**Aedes aegypti Coatomer subunit delta (5577486) [Q16JS6]**

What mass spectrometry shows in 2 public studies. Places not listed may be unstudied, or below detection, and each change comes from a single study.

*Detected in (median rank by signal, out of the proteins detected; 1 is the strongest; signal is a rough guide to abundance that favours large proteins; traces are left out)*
* Aag-2 cells	rank 380 of 1400 (1 study)
* Aag-2 cells (Aedes aegypti with Chikungunya virus)	rank 390 of 1300 (1 study)
* testis (Aedes aegypti with Wolbachia pipientis)	rank 580 of 2400 (1 study)

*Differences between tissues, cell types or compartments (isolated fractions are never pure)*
* early embryo vs testis — Aedes aegypti — 5.8x lower (n=3)